**Metabolic enzymes in H-RAS G12V-transformed versus immortalized human TIG-3 fibroblasts**

Human TIG-3 fibroblasts immortalized with hTERT and SV40 T antigens were transformed by expressing H-RAS G12V. This constitutively active RAS mutant signals continuously through the MAPK and PI3K pathways. A targeted panel of metabolic enzymes was quantified by MRM against heavy-labelled recombinant protein standards and compared with the immortalized parent line.

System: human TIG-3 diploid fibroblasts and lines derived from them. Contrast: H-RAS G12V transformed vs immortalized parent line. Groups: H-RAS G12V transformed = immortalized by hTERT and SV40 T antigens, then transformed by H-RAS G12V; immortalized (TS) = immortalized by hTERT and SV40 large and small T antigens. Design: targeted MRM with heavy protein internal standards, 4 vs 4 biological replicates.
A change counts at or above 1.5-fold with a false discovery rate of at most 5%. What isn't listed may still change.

Of 54 proteins compared, 2 were higher and 4 lower in “H-RAS G12V transformed” than in “immortalized (TS)”.

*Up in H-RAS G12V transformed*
Ferritin heavy chain (FTH1): 2.8x, 4/4 agree; Retinol dehydrogenase 11 (RDH11): 1.7x, 4/4 agree.

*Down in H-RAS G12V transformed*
Dual specificity calcium/calmodulin-dependent 3',5'-cyclic nucleotide phosphodiesterase 1C (PDE1C): 3.1x, 2/2 agree; Isocitrate dehydrogenase [NADP], mitochondrial (IDH2): 2.2x, 4/4 agree; Deoxycytidine kinase (DCK): 1.6x, 4/4 agree; Arylsulfatase A (ARSA): 1.5x, 3/3 agree.

Ferritin heavy chain is the largest increase, and mitochondrial IDH2 falls in the RAS line. PDE1C and DCK are elevated in the immortalized parent line compared with the original fibroblasts. Their decrease here therefore partly reflects a return toward the untransformed level, not a RAS-specific loss.